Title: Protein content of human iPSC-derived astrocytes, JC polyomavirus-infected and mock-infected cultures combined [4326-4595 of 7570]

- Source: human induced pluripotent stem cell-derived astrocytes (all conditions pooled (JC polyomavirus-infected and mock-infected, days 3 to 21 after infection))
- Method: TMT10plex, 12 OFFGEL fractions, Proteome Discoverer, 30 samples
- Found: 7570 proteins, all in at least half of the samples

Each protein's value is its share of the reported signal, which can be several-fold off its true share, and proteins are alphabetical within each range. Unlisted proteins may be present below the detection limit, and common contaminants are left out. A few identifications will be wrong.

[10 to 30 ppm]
- AAR2 – Protein AAR2 homolog [Q9Y312]
- ABCC4 – ATP-binding cassette sub-family C member 4 [O15439]
- ACBD7 – Acyl-CoA-binding domain-containing protein 7 [Q8N6N7]
- ADAM12 – Disintegrin and metalloproteinase domain-containing protein 12 [O43184]
- ADGRL3 – Adhesion G protein-coupled receptor L3 [E9PBG4]
- AKT1S1 – Proline-rich AKT1 substrate 1 [Q96B36]
- AKTIP – AKT-interacting protein [Q9H8T0]
- ALAD – Delta-aminolevulinic acid dehydratase [P13716]
- AMD1 – S-adenosylmethionine decarboxylase proenzyme [Q5VXN5]
- AMOTL2 – Angiomotin-like protein 2 [Q9Y2J4]
- ANKRD50 – Ankyrin repeat domain-containing protein 50 [Q9ULJ7]
- APC – Adenomatous polyposis coli protein [P25054]
- ARG1 – Arginase-1 [P05089]
- ARL6IP4 – ADP-ribosylation factor-like protein 6-interacting protein 4 [Q66PJ3]
- ATG12 – Ubiquitin-like protein ATG12 [O94817]
- ATP11C – Phospholipid-transporting ATPase [A0A067XG54]
- ATP5ME – ATP synthase F(0) complex subunit e, mitochondrial [P56385]
- ATP5MJ – ATP synthase F(0) complex subunit j, mitochondrial [P56378]
- ATRAID – All-trans retinoic acid-induced differentiation factor [Q6UW56]
- BAG5 – BAG family molecular chaperone regulator 5 [Q9UL15]
- BICD1 – Protein bicaudal D homolog 1 [Q96G01]
- BIN3 – Bridging integrator 3 [Q9NQY0]
- BSCL2 – Seipin [J3KQ12]
- C18orf8 – Regulator of MON1-CCZ1 complex [K7ENL9]
- C2CD5 – C2 domain-containing protein 5 [Q86YS7]
- C2orf76 – UPF0538 protein C2orf76 [Q3KRA6]
- C3orf33 – Protein C3orf33 [Q6P1S2]
- C8orf82 – UPF0598 protein C8orf82 [H0YF29]
- CALCOCO1 – Calcium-binding and coiled-coil domain-containing protein 1 [Q9P1Z2]
- CALCOCO2 – Calcium-binding and coiled-coil domain-containing protein 2 [Q13137]
- CARS2 – Probable cysteine--tRNA ligase, mitochondrial [Q9HA77]
- CAV2 – Caveolin-2 [P51636]
- CCDC90B – Coiled-coil domain-containing protein 90B, mitochondrial [Q9GZT6]
- CDKN2C – Cyclin-dependent kinase 4 inhibitor C [P42773]
- CERS1 – Ceramide synthase 1 [Q5XG75]
- CFAP36 – Cilia- and flagella-associated protein 36 [Q96G28]
- CHPF2 – Chondroitin sulfate glucuronyltransferase [Q9P2E5]
- CHSY1 – Chondroitin sulfate synthase 1 [Q86X52]
- CIZ1 – Cip1-interacting zinc finger protein [F5H2X7]
- CLSTN1 – Calsyntenin-1 [O94985]
- CNOT4 – CCR4-NOT transcription complex subunit 4 [O95628]
- COIL – Coilin [P38432]
- COMMD1 – COMM domain-containing protein 1 [Q8N668]
- COMMD10 – COMM domain containing 10, isoform CRA_b [D6RJ90]
- COMMD2 – COMM domain-containing protein 2 [Q86X83]
- CPEB2 – Cytoplasmic polyadenylation element-binding protein 2 [A0A5K1VW71]
- CRYBB1 – Beta-crystallin B1 [P53674]
- CTDP1 – RNA polymerase II subunit A C-terminal domain phosphatase [A0A0J9YWB6]
- CTH – Cystathionine gamma-lyase [P32929]
- DAGLB – Diacylglycerol lipase-beta [Q8NCG7]
- DAZAP1 – DAZ-associated protein 1 [Q96EP5]
- DCUN1D5 – DCN1-like protein 5 [Q9BTE7]
- DDX47 – Probable ATP-dependent RNA helicase DDX47 [Q9H0S4]
- DHX8 – RNA helicase [F5H658]
- DLGAP5 – Disks large-associated protein 5 [Q15398]
- DNAJB12 – DnaJ homolog subfamily B member 12 [Q9NXW2]
- DNAL1 – Dynein axonemal light chain 1 [Q4LDG9]
- DPPA4 – Developmental pluripotency-associated protein 4 [Q7L190]
- DRAP1 – Dr1-associated corepressor [C9JCC6]
- DTNBP1 – Dysbindin [Q96EV8]
- DUSP12 – Dual specificity protein phosphatase 12 [Q9UNI6]
- EPB41 – Protein 4.1 [P11171]
- ERCC3 – General transcription and DNA repair factor IIH helicase/translocase subunit XPB [P19447]
- ERCC4 – DNA repair endonuclease XPF [Q92889]
- FANCD2 – Fanconi anemia group D2 protein [Q9BXW9]
- FBXL20 – F-box/LRR-repeat protein 20 [Q96IG2]
- FBXO2 – F-box only protein 2 [Q9UK22]
- FBXO21 – F-box only protein 21 [O94952]
- FBXO30 – F-box only protein 30 [Q8TB52]
- FBXO7 – F-box only protein 7 [Q9Y3I1]
- FBXW9 – F-box/WD repeat-containing protein 9 [Q5XUX1]
- FGFBP3 – Fibroblast growth factor-binding protein 3 [Q8TAT2]
- FUT11 – GDP-fucose protein O-fucosyltransferase 4 [Q495W5]
- GAMT – Guanidinoacetate N-methyltransferase [Q14353]
- GEMIN2 – Gem-associated protein 2 [O14893]
- GFRA1 – GDNF family receptor alpha-1 [P56159]
- GHITM – Growth hormone-inducible transmembrane protein [Q9H3K2]
- GLE1 – mRNA export factor GLE1 [Q53GS7]
- GSTCD – Glutathione S-transferase C-terminal domain-containing protein [Q8NEC7]
- GTF2E1 – General transcription factor IIE subunit 1 [P29083]
- GTF2E2 – Transcription initiation factor IIE subunit beta [P29084]
- GTF3C2 – General transcription factor 3C polypeptide 2 [Q8WUA4]
- GTF3C3 – General transcription factor 3C polypeptide 3 [Q9Y5Q9]
- GTPBP10 – GTP-binding protein 10 [A4D1E9]
- H3-3A – Histone H3.3 [P84243]
- HACL1 – 2-hydroxyacyl-CoA lyase 1 [Q9UJ83]
- HAUS1 – HAUS augmin-like complex subunit 1 [Q96CS2]
- HAUS4 – HAUS augmin-like complex subunit 4 [Q9H6D7]
- HCCS – Holocytochrome c-type synthase [P53701]
- HEXIM1 – Protein HEXIM1 [O94992]
- HIKESHI – Protein Hikeshi [Q53FT3]
- HIP1R – Huntingtin-interacting protein 1-related protein [O75146]
- HMOX1 – Heme oxygenase 1 [P09601]
- ICMT – Protein-S-isoprenylcysteine O-methyltransferase [O60725]
- IFIT2 – Interferon-induced protein with tetratricopeptide repeats 2 [P09913]
- IFT172 – Intraflagellar transport protein 172 homolog [Q9UG01]
- IFT74 – Intraflagellar transport protein 74 homolog [Q96LB3]
- INPP5A – Inositol-polyphosphate 5-phosphatase [Q5T1B5]
- INTS1 – Integrator complex subunit 1 [Q8N201]
- INTS4 – Integrator complex subunit 4 [Q96HW7]
- IPO13 – Importin-13 [O94829]
- JAGN1 – Protein jagunal homolog 1 [Q8N5M9]
- JCHAIN – Immunoglobulin J chain [D6RD17]
- JUN – Transcription factor Jun [P05412]
- KAT7 – Histone acetyltransferase KAT7 [O95251]
- KAZN – Kazrin [A0A1B0GWK2]
- KDM5C – Lysine-specific demethylase 5C [P41229]
- KIAA1191 – Putative monooxygenase p33MONOX [A0A087WT18]
- KLHDC4 – Kelch domain-containing protein 4 [Q8TBB5]
- KMT2A – Histone-lysine N-methyltransferase 2A [Q03164]
- L2HGDH – L-2-hydroxyglutarate dehydrogenase, mitochondrial [C9JVN9]
- LIAT1 – Protein LIAT1 [Q6ZQX7]
- LIG4 – DNA ligase 4 [P49917]
- LMBRD2 – G-protein coupled receptor-associated protein LMBRD2 [Q68DH5]
- LOC105372481 – Endogenous retrovirus group K3 member 1 [B3KNS4]
- LRP8 – Low-density lipoprotein receptor-related protein 8 [Q14114]
- LRRC8D – Volume-regulated anion channel subunit LRRC8D [Q7L1W4]
- LRWD1 – Leucine-rich repeat and WD repeat-containing protein 1 [Q9UFC0]
- MACROD1 – ADP-ribose glycohydrolase MACROD1 [Q9BQ69]
- MAN1B1 – Endoplasmic reticulum mannosyl-oligosaccharide 1,2-alpha-mannosidase [Q9UKM7]
- MCUB – Calcium uniporter regulatory subunit MCUb, mitochondrial [Q9NWR8]
- MDP1 – Magnesium-dependent phosphatase 1 [Q86V88]
- MED15 – Mediator of RNA polymerase II transcription subunit 15 [Q96RN5]
- MED24 – Mediator complex subunit 24 [F5GY88]
- MEIS1 – Homeobox protein Meis1 [H0YNY8]
- METTL13 – eEF1A lysine and N-terminal methyltransferase [Q8N6R0]
- METTL14 – N(6)-adenosine-methyltransferase non-catalytic subunit METTL14 [Q9HCE5]
- METTL16 – RNA N(6)-adenosine-methyltransferase METTL16 [Q86W50]
- METTL26 – Methyltransferase-like 26 [Q96S19]
- MFF – Mitochondrial fission factor [Q9GZY8]
- MGST3 – Glutathione S-transferase 3, mitochondrial [O14880]
- MLH1 – DNA mismatch repair protein Mlh1 [P40692]
- MRPL18 – Large ribosomal subunit protein uL18m [Q9H0U6]
- MRPL49 – Large ribosomal subunit protein mL49 [Q13405]
- MRPS30 – Large ribosomal subunit protein mL65 [Q9NP92]
- MRRF – Ribosome-recycling factor, mitochondrial [Q96E11]
- MTHFSD – Methenyltetrahydrofolate synthase domain-containing protein [Q2M296]
- MTMR12 – Myotubularin-related protein 12 [Q9C0I1]
- MUC7 – Mucin-7 [Q8TAX7]
- NARS2 – Asparaginyl-tRNA synthetase [Q96I59]
- NDUFA11 – NADH dehydrogenase [ubiquinone] 1 alpha subcomplex subunit 11 [Q86Y39]
- NEK7 – Serine/threonine-protein kinase Nek7 [Q8TDX7]
- NELFA – Negative elongation factor A [A0A0C4DFX9]
- NGLY1 – N-glycanase 1 [A0A0C4DFP4]
- NME3 – Nucleoside diphosphate kinase 3 [Q13232]
- NMNAT1 – Nicotinamide/nicotinic acid mononucleotide adenylyltransferase 1 [Q9HAN9]
- NMRAL1 – NmrA-like family domain-containing protein 1 [Q9HBL8]
- NTRK3 – Tyrosine-protein kinase receptor [A0A0D9SFP6]
- NUBP2 – Cytosolic Fe-S cluster assembly factor NUBP2 [Q9Y5Y2]
- NUDT2 – Bis(5'-nucleosyl)-tetraphosphatase [asymmetrical] [P50583]
- NUP35 – Nucleoporin NUP35 [Q8NFH5]
- OSBPL2 – Oxysterol-binding protein [A0A2R8YEX0]
- OSGEP – tRNA N6-adenosine threonylcarbamoyltransferase [Q9NPF4]
- PDCL – Phosducin-like protein [Q13371]
- PDGFB – Platelet-derived growth factor subunit B [P01127]
- PDZRN3 – E3 ubiquitin-protein ligase PDZRN3 [Q9UPQ7]
- PHACTR4 – Phosphatase and actin regulator 4 [Q8IZ21]
- PIEZO1 – Piezo-type mechanosensitive ion channel component 1 [Q92508]
- PIK3R1 – Phosphatidylinositol 3-kinase regulatory subunit alpha [P27986]
- POLR1E – DNA-directed RNA polymerase I subunit RPA49 [Q9GZS1]
- POM121C – Nuclear envelope pore membrane protein POM 121C [A8CG34]
- PPM1F – Protein phosphatase 1F [P49593]
- PPOX – Protoporphyrinogen oxidase [P50336]
- PPP1CC – Serine/threonine-protein phosphatase PP1-gamma catalytic subunit [P36873]
- PRKACB – cAMP-dependent protein kinase [A0A0A0MS54]
- PRKRIP1 – PRKR-interacting protein 1 [Q9H875]
- PRMT9 – Protein arginine N-methyltransferase 9 [Q6P2P2]
- PSMG3 – Proteasome assembly chaperone 3 [Q9BT73]
- PTPN14 – Tyrosine-protein phosphatase non-receptor type 14 [Q15678]
- PWP2 – Periodic tryptophan protein 2 homolog [Q15269]
- QSER1 – Glutamine and serine-rich protein 1 [A0A3B3IRW6]
- RAB32 – Ras-related protein Rab-32 [Q13637]
- RAB34 – Ras-related protein Rab-34 [Q9BZG1]
- RABEPK – Rab9 effector protein with kelch motifs [Q7Z6M1]
- RALGAPB – Ral GTPase-activating protein subunit beta [Q86X10]
- RASSF2 – Ras association domain-containing protein 2 [P50749]
- RBMS2 – RNA-binding motif, single-stranded-interacting protein 2 [Q15434]
- RCOR3 – REST corepressor 3 [Q9P2K3]
- RGL2 – Ral guanine nucleotide dissociation stimulator-like 2 [O15211]
- RGMA – Repulsive guidance molecule A [Q96B86]
- RHBDD2 – Rhomboid domain-containing protein 2 [Q6NTF9]
- RICTOR – Rapamycin-insensitive companion of mTOR [Q6R327]
- RIDA – 2-iminobutanoate/2-iminopropanoate deaminase [P52758]
- RIGI – Antiviral innate immune response receptor RIG-I [O95786]
- RNF25 – E3 ubiquitin-protein ligase RNF25 [Q96BH1]
- RNGTT – mRNA-capping enzyme [O60942]
- RRP15 – RRP15-like protein [Q9Y3B9]
- RTL8C – Retrotransposon Gag-like protein 8C [A6ZKI3]
- SAMD9 – Sterile alpha motif domain-containing protein 9 [Q5K651]
- SC5D – Lathosterol oxidase [O75845]
- SCAPER – S phase cyclin A-associated protein in the endoplasmic reticulum [Q9BY12]
- SDAD1 – Protein SDA1 homolog [Q9NVU7]
- SEPTIN10 – Septin-10 [Q9P0V9]
- SESN2 – Sestrin-2 [P58004]
- SFRP4 – Secreted frizzled-related protein 4 [Q6FHJ7]
- SGCB – Beta-sarcoglycan [Q16585]
- SGF29 – SAGA-associated factor 29 [Q96ES7]
- SIGMAR1 – Sigma non-opioid intracellular receptor 1 [Q99720]
- SLC22A17 – Solute carrier family 22 member 17 [Q8WUG5]
- SLC23A2 – Solute carrier family 23 member 2 [Q9UGH3]
- SLC25A17 – Peroxisomal membrane protein PMP34 [O43808]
- SLC27A4 – Long-chain fatty acid transport protein 4 [Q6P1M0]
- SLC2A3 – Solute carrier family 2, facilitated glucose transporter member 3 [P11169]
- SLC39A6 – Zinc transporter ZIP6 [Q13433]
- SLC44A1 – Choline transporter-like protein 1 [Q8WWI5]
- SLC9A6 – Sodium/hydrogen exchanger [A0A0D9SGH0]
- SLFN5 – Schlafen family member 5 [Q08AF3]
- SMARCB1 – SWI/SNF-related matrix-associated actin-dependent regulator of chromatin subfamily B member 1 [Q12824]
- SMC5 – Structural maintenance of chromosomes protein 5 [Q8IY18]
- SMYD3 – Histone-lysine N-methyltransferase SMYD3 [Q9H7B4]
- SNX7 – Sorting nexin-7 [Q9UNH6]
- SOX9 – Transcription factor SOX-9 [P48436]
- SPAG1 – Sperm-associated antigen 1 [Q07617]
- SPARCL1 – SPARC-like protein 1 [Q14515]
- SPCS3 – Signal peptidase complex subunit 3 [P61009]
- SRBD1 – S1 RNA-binding domain-containing protein 1 [Q8N5C6]
- SSNA1 – Microtubule nucleation factor SSNA1 [O43805]
- STARD13 – StAR-related lipid transfer protein 13 [Q9Y3M8]
- STARD3NL – STARD3 N-terminal-like protein [O95772]
- SUFU – Suppressor of fused homolog [Q9UMX1]
- SUGP1 – SURP and G-patch domain-containing protein 1 [Q8IWZ8]
- SUMO2 – Small ubiquitin-related modifier 2 [P61956]
- SURF4 – Surfeit locus protein 4 [O15260]
- TADA3 – Transcriptional adapter 3 [O75528]
- TAOK3 – Serine/threonine-protein kinase TAO3 [Q9H2K8]
- TBCEL – Tubulin-specific chaperone cofactor E-like protein [Q5QJ74]
- TBCK – TBC domain-containing protein kinase-like protein [Q8TEA7]
- TCEAL1 – Transcription elongation factor A protein-like 1 [Q15170]
- TDRD3 – Tudor domain-containing protein 3 [Q9H7E2]
- TMCO3 – Transmembrane and coiled-coil domain-containing protein 3 [Q6UWJ1]
- TMEM115 – Transmembrane protein 115 [Q12893]
- TMEM208 – Transmembrane protein 208 [Q9BTX3]
- TMEM65 – Transmembrane protein 65 [Q6PI78]
- TPRKB – EKC/KEOPS complex subunit TPRKB [Q9Y3C4]
- TRAPPC9 – Trafficking protein particle complex subunit 9 [Q96Q05]
- TRIM22 – E3 ubiquitin-protein ligase TRIM22 [Q8IYM9]
- TRIM24 – Transcription intermediary factor 1-alpha [O15164]
- TRIM36 – E3 ubiquitin-protein ligase TRIM36 [Q9NQ86]
- TRIM56 – E3 ubiquitin-protein ligase TRIM56 [Q9BRZ2]
- TRIM59-IFT80 – Tripartite motif-containing protein 59 [H3BRJ5]
- TRMT6 – tRNA (adenine(58)-N(1))-methyltransferase non-catalytic subunit TRM6 [Q9UJA5]
- TSC1 – Hamartin [A0A2R8Y5N2]
- TSPAN14 – Tetraspanin [H7BXY6]
- TTC4 – Tetratricopeptide repeat protein 4 [O95801]
- TTC5 – Tetratricopeptide repeat protein 5 [Q8N0Z6]
- TTF2 – Transcription termination factor 2 [Q9UNY4]
- TTI1 – TELO2-interacting protein 1 homolog [O43156]
- TTYH1 – Protein tweety homolog 1 [Q9H313]
- UBE2J1 – Ubiquitin-conjugating enzyme E2 J1 [Q9Y385]
- UBL5 – Ubiquitin-like protein 5 [Q9BZL1]
- VAV3 – Guanine nucleotide exchange factor VAV3 [Q9UKW4]
- VMA12 – Vacuolar ATPase assembly protein VMA12 [Q8N511]
- VPS37A – Vacuolar protein sorting-associated protein 37A [Q8NEZ2]
- VPS51 – Vacuolar protein sorting-associated protein 51 homolog [Q9UID3]
- WAC – WW domain-containing adapter protein with coiled-coil [Q9BTA9]
- WDR41 – WD repeat-containing protein 41 [Q9HAD4]
- WDR89 – WD repeat-containing protein 89 [Q96FK6]
- WIPF1 – WAS/WASL-interacting protein family member 1 [O43516]
- YARS2 – Tyrosine--tRNA ligase, mitochondrial [Q9Y2Z4]
- ZBTB8OS – Protein archease [A8K0B5]
- ZC3HAV1L – Zinc finger CCCH-type antiviral protein 1-like [Q96H79]
- ZC3HC1 – Zinc finger C3HC-type protein 1 [Q86WB0]
- ZCCHC3 – Zinc finger CCHC domain-containing protein 3 [Q9NUD5]
- ZFYVE21 – Zinc finger FYVE domain-containing protein 21 [Q9BQ24]
- ZFYVE26 – Zinc finger FYVE domain-containing protein 26 [Q68DK2]
- ZNF532 – Zinc finger protein 532 [Q9HCE3]
- ZNF598 – E3 ubiquitin-protein ligase ZNF598 [H3BQQ2]
- ZNF800 – Zinc finger protein 800 [Q2TB10]
- ZNFX1 – NFX1-type zinc finger-containing protein 1 [Q9P2E3]
- ZNG1B – Zinc-regulated GTPase metalloprotein activator 1B [Q8IUF1]